## RBM3 (Uncharacterized protein) in Sus scrofa

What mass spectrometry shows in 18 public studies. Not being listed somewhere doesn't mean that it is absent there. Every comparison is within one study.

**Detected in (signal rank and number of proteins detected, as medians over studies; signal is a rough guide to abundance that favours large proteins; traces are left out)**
* IPEC-J2 cells | no. 340 of 2000 (1 study)
* IPEC-J2 cells (Sus scrofa with Salmonella enterica) | no. 390 of 2100 (1 study)
* pancreatic ductal organoids | no. 780 of 8300 (1 study)
* lung | no. 1000 of 4200 (2 studies, 740 to 1200)
* pancreas | no. 1200 of 6500 (2 studies, 1100 to 1400)
* airway leukocytes | no. 830 of 2400 (1 study)
* peripheral blood mononuclear cells | no. 930 of 2800 (1 study)
* lung | no. 1300 of 4600 (1 study)
* distal colon | no. 1100 of 3200 (1 study)
* duodenum | no. 1300 of 3500 (1 study)
* cecum | no. 1500 of 3500 (1 study)
* breast | no. 1300 of 2200 (1 study)
* lung lower lobe | no. 1700 of 3200 (1 study)
* heart left ventricle | no. 1800 of 3500 (1 study)
* lung upper lobe | no. 1800 of 2900 (1 study)
* right ventricle | no. 2400 of 5000 (1 study)
* endometrium | no. 2500 of 5100 (1 study)
* liver | no. 2800 of 5600 (1 study)
* skeletal muscle | no. 2100 of 3000 (1 study)
* anterior pituitary cells | no. 3100 of 6400 (1 study)
* left atrium | no. 2900 of 5200 (1 study)
* right atrium | no. 2900 of 5200 (1 study)
* left ventricle | no. 3000 of 5000 (1 study)

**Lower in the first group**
* 240 days vs 60 days of age, in backfat of Ningxiang barrow pigs: 1.9-fold (n=3)